PHYA Phytochrome A in Arabidopsis thaliana

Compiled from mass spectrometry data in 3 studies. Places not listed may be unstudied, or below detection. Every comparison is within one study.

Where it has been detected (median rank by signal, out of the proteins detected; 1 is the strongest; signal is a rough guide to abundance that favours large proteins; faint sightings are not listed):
* embryo [#340 of 1900 (1 study)]

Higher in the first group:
* carbon starvation vs control with carbon — Arabidopsis thaliana Col-0 plants — 18× (n=4)
* carbon starvation vs control with carbon, in atg7 knockout — Arabidopsis thaliana plants — 1.8× (n=4)

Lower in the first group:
* 72 h white light vs 0 h (etiolated) — whole seedlings of Arabidopsis thaliana Col-0 grown 3 days in the dark — 9.5× (n=3)
* 96 h white light vs 0 h (etiolated) — whole seedlings of Arabidopsis thaliana Col-0 grown 3 days in the dark — 11× (n=3)